Mus musculus Small ribosomal subunit protein eS19 (Rps19) [Q9CZX8] (entries 1 to 288 of 577)

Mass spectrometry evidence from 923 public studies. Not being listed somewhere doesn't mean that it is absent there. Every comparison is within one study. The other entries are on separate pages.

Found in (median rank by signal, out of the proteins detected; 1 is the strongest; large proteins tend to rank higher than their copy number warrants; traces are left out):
pancreatic epithelial cells; rank 29 of 5400 (1 study)
small cell lung cancer cells; rank 46 of 5700 (1 study)
hepatoma cells; rank 57 of 8600 (1 study)
CGR8 cells; rank 48 of 6000 (1 study)
tenocytes; rank 50 of 6200 (1 study)
Th2 cells; rank 58 of 7200 (2 studies, 31 to 84)
E0771 cells; rank 65 of 6000 (1 study)
pancreatic cancer cells; rank 76 of 7100 (1 study)
neuroblastoma tumor; rank 82 of 8200 (2 studies, 54 to 110)
bone marrow inflammatory monocytes; rank 75 of 6700 (1 study)
renal proximal tubule cells; rank 42 of 2000 (1 study)
cardiac outflow tract; rank 85 of 6200 (1 study)
BMA3.1A7 cells; rank 83 of 5500 (1 study)
BV-2 cells; rank 87 of 6000 (5 studies, 70 to 130)
immortalized bone marrow-derived macrophages; rank 77 of 4400 (5 studies, 61 to 140)
pluripotent stem cells; rank 97 of 7000 (1 study)
Hoxb8 progenitor cells; rank 80 of 4800 (1 study)
Ba/F3 cells; rank 82 of 4900 (3 studies, 46 to 190)
hematopoietic progenitor cells; rank 98 of 6600 (1 study)
leukemia stem cells; rank 94 of 6100 (2 studies, 53 to 140)
Paneth cells; rank 83 of 4600 (1 study)
blood progenitor cells; rank 120 of 8300 (1 study)
neocortex; rank 92 of 5100 (1 study)
embryonic stem cells; rank 90 of 4900 (26 studies, middle half 72 to 120)
immortalized macrophages; rank 76 of 3400 (2 studies, 12 to 140)
Paneth cells (Mus musculus with Salmonella enterica); rank 88 of 4600 (1 study)
peritoneal macrophages; rank 110 of 6800 (1 study)
CLU177 cells; rank 87 of 4100 (1 study)
somites; rank 120 of 7500 (1 study)
forebrain excitatory neurons; rank 95 of 4700 (1 study)
skin fibroblasts; rank 100 of 5400 (1 study)
LM3 cells; rank 110 of 5800 (1 study)
pelvis; rank 110 of 6100 (1 study)
forearm bone; rank 120 of 6400 (1 study)
thymus; rank 130 of 7800 (3 studies, 130 to 210)
anterior presomitic mesoderm; rank 130 of 7500 (1 study)
posterior presomitic mesoderm; rank 130 of 7400 (1 study)
gastruloids; rank 100 of 5000 (1 study)
CD8+ T cells; rank 120 of 6500 (15 studies, middle half 66 to 240)
RAW264.7 cells (Mus musculus with Streptococcus suis); rank 84 of 2800 (1 study)
pancreas; rank 83 of 2700 (5 studies, 34 to 300)
activated splenocytes; rank 120 of 5000 (1 study)
cultured microglia; rank 140 of 7000 (1 study)
head; rank 130 of 5800 (1 study)
intestinal crypts; rank 100 of 3800 (2 studies, 17 to 190)
lung adenocarcinoma cells; rank 130 of 5500 (1 study)
preCFU-E bone marrow progenitors; rank 120 of 4400 (1 study)
pancreatic cancer organoids; rank 120 of 5100 (1 study)
Neuro-2a cells; rank 130 of 5200 (4 studies, 62 to 150)
granulosa cells; rank 100 of 3200 (1 study)
CT26 cells; rank 85 of 2100 (1 study)
preMegE bone marrow progenitors; rank 120 of 4200 (1 study)
C2C12 myotubes; rank 120 of 3700 (4 studies, 28 to 280)
spermatocytes; rank 160 of 7000 (1 study)
primary myoblasts; rank 140 of 5000 (2 studies, 94 to 180)
cytotoxic T cells; rank 160 of 6600 (5 studies, 95 to 220)
Hepa 1-6 cells; rank 150 of 6100 (2 studies, 85 to 220)
lens; rank 110 of 3100 (2 studies, 69 to 160)
RAW264.7 cells; rank 130 of 3800 (6 studies, 56 to 160)
Hoxb8-derived macrophages; rank 150 of 5100 (2 studies, 120 to 180)
mammary tumor cells; rank 110 of 2800 (2 studies, 65 to 150)
dorsal root ganglion; rank 180 of 7900 (3 studies, 150 to 920)
cancer-associated fibroblasts; rank 160 of 5500 (1 study)
osteoclasts; rank 120 of 3400 (1 study)
intestinal organoids; rank 140 of 4600 (3 studies, 80 to 290)
embryonic cerebral cortex; rank 170 of 6200 (2 studies, 140 to 190)
spleen; rank 170 of 6100 (13 studies, middle half 130 to 350)
submandibular gland; rank 140 of 3900 (1 study)
embryonic fibroblasts; rank 150 of 4800 (26 studies, middle half 87 to 280)
pancreatic islets; rank 160 of 5500 (7 studies, 110 to 480)
sublingual gland; rank 140 of 3900 (1 study)
CD4+ T cells; rank 180 of 6100 (9 studies, middle half 98 to 510)
fibroblasts; rank 180 of 6400 (2 studies, 150 to 220)
macrophages; rank 170 of 5500 (2 studies, 140 to 200)
bone marrow pro/pre-B cells; rank 150 of 4200 (1 study)
MPC3 cells; rank 120 of 2500 (1 study)
activated B cells; rank 200 of 7800 (2 studies, 97 to 310)
colon (Mus musculus with Citrobacter rodentium); rank 160 of 4700 (1 study)
Pfa1 embryonic fibroblasts; rank 100 of 1900 (1 study)
MEF cells; rank 170 of 5100 (1 study)
T-cell blasts; rank 150 of 4100 (1 study)
mast cells; rank 200 of 6600 (1 study)
bone marrow monocytes; rank 160 of 4100 (1 study)
Th17 cells; rank 160 of 4600 (2 studies, 160 to 170)
splenic red pulp macrophages; rank 200 of 6400 (1 study)
activated T cells; rank 120 of 2300 (1 study)
RIL-175 cells; rank 110 of 1900 (1 study)
prostate; rank 140 of 3100 (2 studies, 92 to 190)
GT1-7 cells; rank 160 of 3700 (1 study)
bEnd.3 cells; rank 190 of 5300 (2 studies, 190 to 200)
muscle stem cells; rank 200 of 5900 (2 studies, 69 to 340)
T cells; rank 190 of 5100 (4 studies, 54 to 280)
γδT17 cells; rank 210 of 6100 (1 study)
NIH-3T3 cells; rank 180 of 4100 (10 studies, middle half 130 to 200)
kidney medullary cells; rank 180 of 4200 (1 study)
peritoneal exudate cells; rank 190 of 4700 (1 study)
tail tendon; rank 140 of 2300 (1 study)
calvarial osteoblasts; rank 200 of 4800 (1 study)
lineage-negative bone marrow cells; rank 180 of 4000 (1 study)
MutuDC cells; rank 240 of 6400 (1 study)
AML cells; rank 220 of 5600 (1 study)
blastocyst; rank 190 of 4200 (5 studies, 73 to 400)
jejunum; rank 200 of 4500 (4 studies, 160 to 320)
bone marrow-derived dendritic cells (Mus musculus with Murine coronavirus); rank 150 of 2600 (1 study)
paw skin; rank 250 of 6900 (2 studies, 240 to 270)
cecal submucosal edema; rank 140 of 2100 (1 study)
AML12 cells; rank 200 of 4100 (3 studies, 130 to 220)
Pfa1 cells; rank 200 of 4100 (1 study)
J774A.1 cells; rank 180 of 3200 (2 studies, 120 to 230)
kidney glomerulus; rank 290 of 8800 (1 study)
inhibitory forebrain neurons; rank 190 of 3800 (1 study)
neural stem cells; rank 190 of 3600 (4 studies, 61 to 660)
back skin; rank 190 of 3600 (1 study)
astrocytes; rank 270 of 6800 (2 studies, 230 to 300)
spinal cord neural stem cells; rank 240 of 5400 (1 study)
fetal liver HSPCs; rank 200 of 3800 (1 study)
reticulocytes; rank 150 of 2000 (1 study)
primary hepatocytes; rank 230 of 4900 (2 studies, 120 to 350)
colonic mucus; rank 130 of 1500 (1 study)
bone marrow; rank 170 of 2600 (5 studies, 110 to 240)
spermatogonia; rank 260 of 5900 (2 studies, 120 to 390)
small intestine; rank 260 of 6000 (2 studies, 190 to 340)
ear dermis; rank 150 of 2000 (1 study)
C2C12 cells; rank 270 of 6100 (2 studies, 170 to 360)
mIMCD-3 cells; rank 250 of 5100 (2 studies, 200 to 290)
spinal cord stem cell cultures; rank 240 of 4900 (1 study)
intestinal epithelial cells; rank 300 of 7300 (1 study)
LSK hematopoietic stem and progenitor cells; rank 140 of 1500 (1 study)
back skin dermis; rank 150 of 1900 (1 study)
cortical neurons; rank 250 of 4900 (9 studies, middle half 170 to 400)
ovary; rank 300 of 6900 (2 studies, 300 to 310)
cortical GFP-negative cells; rank 230 of 3900 (2 studies, 180 to 270)
hippocampal CA pyramidal cell layer; rank 230 of 3800 (1 study)
femur; rank 220 of 3700 (2 studies, 88 to 360)
colon; rank 220 of 3300 (12 studies, middle half 150 to 270)
retinal progenitor cells; rank 260 of 4700 (1 study)
LLC cells; rank 280 of 5500 (1 study)
Renca cells; rank 120 of 920 (1 study)
cultured hippocampal neurons; rank 250 of 4400 (1 study)
ML-1 cells; rank 320 of 7000 (1 study)
large intestine; rank 330 of 7300 (1 study)
circle of Willis; rank 240 of 4000 (1 study)
stomach; rank 340 of 7700 (3 studies, 180 to 360)
IMG microglial cells; rank 340 of 7700 (2 studies, 310 to 370)
microglia; rank 290 of 5600 (10 studies, middle half 170 to 460)
calvaria; rank 260 of 4600 (1 study)
colon epithelial cells; rank 270 of 4700 (5 studies, 140 to 980)
Hoxb8-FL cells; rank 200 of 2600 (1 study)
embryo; rank 300 of 5400 (2 studies, 98 to 490)
hematopoietic stem cells; rank 160 of 1500 (3 studies, 140 to 310)
bone marrow stromal cells; rank 120 of 800 (1 study)
Y1 cells; rank 240 of 3400 (1 study)
ileum (Mus musculus with Schistosoma mansoni); rank 130 of 1100 (1 study)
3T3-L1 adipocytes; rank 220 of 3000 (1 study)
pre-B cells; rank 230 of 3000 (2 studies, 210 to 240)
MC3T3 cells; rank 91 of 480 (1 study)
B16 cells; rank 310 of 5600 (1 study)
skin; rank 220 of 2600 (4 studies, 140 to 540)
liver-recruited macrophages; rank 290 of 4600 (1 study)
colon epithelium (Mus musculus with Citrobacter rodentium); rank 340 of 6300 (1 study)
spleen B cells; rank 330 of 5900 (2 studies, 280 to 390)
intestine; rank 340 of 6000 (4 studies, 73 to 1100)
periodontal ligament; rank 98 of 500 (1 study)
colon crypt stem cells; rank 180 of 1600 (1 study)
alveolar macrophages; rank 280 of 4000 (1 study)
morula; rank 220 of 2400 (4 studies, 120 to 280)
marginal zone B cells; rank 320 of 4900 (1 study)
abscess interface (Mus musculus with Staphylococcus aureus); rank 210 of 2200 (1 study)
splenic marginal zone B cells; rank 320 of 4900 (1 study)
gonadal white adipocytes; rank 400 of 7600 (1 study)
naive CD8+ T cells; rank 320 of 4700 (2 studies, 130 to 510)
testis; rank 330 of 5200 (9 studies, middle half 200 to 570)
oocytes and preimplantation embryos; rank 240 of 2600 (1 study)
EpH4 cells; rank 200 of 1800 (1 study)
peritoneal mast cells; rank 320 of 4700 (1 study)
bone marrow-derived macrophages; rank 280 of 3600 (13 studies, middle half 150 to 300)
cardiac endothelial cells; rank 220 of 2100 (1 study)
C2C12 myoblasts; rank 200 of 1700 (1 study)
neural progenitor cells; rank 230 of 2400 (3 studies, 49 to 250)
hippocampal neurons; rank 410 of 7300 (2 studies, 270 to 550)
round spermatids; rank 380 of 6100 (2 studies, 280 to 480)
colon absorptive progenitor cells; rank 200 of 1600 (1 study)
dentate gyrus granule cell layer; rank 310 of 3700 (1 study)
MIN6 cells; rank 380 of 5600 (2 studies, 280 to 480)
glomeruli; rank 500 of 9700 (1 study)
liver; rank 340 of 4500 (97 studies, middle half 260 to 500)
forepaw; rank 300 of 3500 (1 study)
glomerulus; rank 330 of 4200 (5 studies, 110 to 380)
bone marrow-derived macrophages (Mus musculus with Mycobacterium avium); rank 240 of 2100 (1 study)
small intestine epithelium; rank 340 of 4200 (2 studies)
bone marrow-derived dendritic cells; rank 280 of 2900 (2 studies, 200 to 360)
MH22a cells; rank 420 of 6300 (1 study)
cecum; rank 340 of 4200 (1 study)
kidney abscess (Mus musculus with Staphylococcus aureus); rank 240 of 2100 (1 study)
B16-F10 cells; rank 460 of 7400 (1 study)
naive CD4+ T cells; rank 320 of 3500 (4 studies, 180 to 1100)
lymph node T cells; rank 470 of 7000 (1 study)
mini-oocytes; rank 440 of 6000 (1 study)
induced regulatory T cells; rank 350 of 3800 (1 study)
pancreatic beta cells; rank 300 of 2700 (2 studies, 150 to 450)
left atrium; rank 420 of 5300 (2 studies, 380 to 470)
pericytes; rank 420 of 5000 (1 study)
blood myeloid cells; rank 460 of 6000 (1 study)
brain endothelial cells; rank 360 of 3700 (6 studies, 130 to 540)
spinal cord macrophages; rank 550 of 8400 (1 study)
iKras PDAC cells; rank 430 of 5100 (1 study)
Purkinje cells; rank 310 of 2600 (1 study)
right ventricle; rank 420 of 4800 (4 studies, 390 to 860)
kidney (Mus musculus with Mouse kidney parvovirus); rank 280 of 2100 (1 study)
kidney tubules; rank 480 of 6100 (2 studies, 440 to 520)
Hoxb8-derived neutrophils; rank 390 of 3900 (1 study)
colon enterocytes; rank 240 of 1500 (1 study)
right atrium; rank 460 of 5500 (2 studies, 310 to 620)
embryonic heart ventricle; rank 140 of 500 (1 study)
cornea; rank 200 of 1000 (2 studies, 190 to 210)
retina; rank 390 of 3800 (14 studies, middle half 350 to 490)
preosteoclasts; rank 470 of 5600 (1 study)
splenic CD4+ T cells; rank 260 of 1700 (1 study)
reprogrammed hepatocytes; rank 400 of 3800 (1 study)
late 1-cell embryo; rank 470 of 5200 (2 studies, 450 to 480)
N9 microglia; rank 510 of 6300 (1 study)
B cells; rank 500 of 6000 (3 studies, 450 to 1400)
hepatocytes; rank 480 of 5300 (4 studies, 55 to 580)
NSC-34 cells; rank 520 of 6300 (1 study)
adipose tissue; rank 540 of 6500 (1 study)
pulmonary artery smooth muscle cells; rank 310 of 2200 (1 study)
gastric epithelial cells; rank 440 of 4400 (1 study)
natural killer cells; rank 460 of 4600 (1 study)
brainstem; rank 480 of 5000 (2 studies, 280 to 670)
cerebellum; rank 410 of 3600 (11 studies, middle half 340 to 650)
blood basophils; rank 420 of 3700 (1 study)
lens fiber cells; rank 340 of 2300 (1 study)
metaphase II oocytes; rank 290 of 1600 (1 study)
colon tuft cells; rank 200 of 830 (1 study)
embryo head; rank 610 of 7400 (1 study)
thoracic aorta; rank 470 of 4400 (2 studies, 350 to 590)
lung fibroblasts; rank 600 of 7100 (1 study)
MII oocytes; rank 510 of 5200 (3 studies, 480 to 790)
colon secretory progenitor cells; rank 240 of 1100 (1 study)
humerus; rank 110 of 240 (1 study)
monocytic MDSCs; rank 310 of 1900 (1 study)
alveolar type 2 cells; rank 440 of 3700 (1 study)
cornea (Mus musculus with Homo sapiens); rank 210 of 830 (1 study)
peripheral nerve; rank 390 of 2900 (1 study)
ileum; rank 290 of 1600 (3 studies, 120 to 580)
neural retina; rank 570 of 6200 (2 studies, 320 to 820)
PMJ2-R cells; rank 140 of 370 (1 study)
orthotopic ovarian tumor; rank 220 of 930 (1 study)
lung tumor; rank 520 of 5000 (2 studies, 460 to 590)
extensor digitorum longus muscle; rank 430 of 3400 (2 studies, 430 to 440)
soleus muscle; rank 440 of 3500 (8 studies, middle half 400 to 590)
left ventricle; rank 520 of 4700 (6 studies, 390 to 760)
subcutaneous white adipose tissue; rank 600 of 6100 (3 studies, 440 to 650)
cortical projection neurons; rank 300 of 1400 (1 study)
oocytes; rank 360 of 2000 (7 studies, 94 to 940)
kidney; rank 550 of 4600 (29 studies, middle half 420 to 860)
epididymal white adipose tissue; rank 570 of 4800 (5 studies, 300 to 1100)
primary neurons; rank 590 of 5000 (2 studies, 530 to 640)
lymph node fibroblastic reticular cells; rank 430 of 2800 (1 study)
gonadal adipose tissue; rank 680 of 6400 (1 study)
lung; rank 610 of 5000 (22 studies, middle half 360 to 710)
NCU10K cells; rank 530 of 3600 (1 study)
forebrain; rank 620 of 4700 (2 studies, 520 to 720)
germinal vesicle oocytes; rank 550 of 3800 (2 studies, 240 to 870)
distal colon; rank 700 of 6000 (1 study)
cortical astrocytes; rank 560 of 3900 (2 studies, 370 to 760)
cerebral microvessels; rank 440 of 2300 (1 study)
muscle satellite cells; rank 480 of 2700 (1 study)
glomerular endothelial cells; rank 580 of 4000 (1 study)
muscle; rank 550 of 3500 (2 studies, 480 to 620)
skeletal muscle; rank 530 of 3200 (17 studies, middle half 380 to 630)
suprachiasmatic nucleus; rank 360 of 1500 (1 study)
1-cell embryo; rank 420 of 2000 (2 studies, 260 to 580)
late 2-cell embryo; rank 680 of 5200 (2 studies, 630 to 730)
striatum; rank 650 of 4700 (11 studies, middle half 480 to 990)
heart infarct border zone; rank 510 of 2900 (1 study)
quadriceps muscle; rank 530 of 3100 (3 studies, 470 to 680)
sperm; rank 630 of 4200 (3 studies, 630 to 760)
lung neutrophils; rank 620 of 4000 (2 studies, 560 to 680)
brown adipose tissue; rank 600 of 3800 (12 studies, middle half 450 to 680)
8-cell embryo; rank 430 of 1900 (4 studies, 250 to 680)
hippocampal slice culture; rank 420 of 1800 (1 study)
gastrocnemius muscle; rank 550 of 3100 (6 studies, 340 to 1100)
bone marrow neutrophils; rank 610 of 3700 (4 studies, 310 to 1700)
heart; rank 580 of 3400 (38 studies, middle half 440 to 660)
aortic root; rank 500 of 2400 (1 study)
aorta; rank 610 of 3600 (5 studies, 270 to 820)
spinal cord; rank 580 of 3300 (5 studies, 330 to 1300)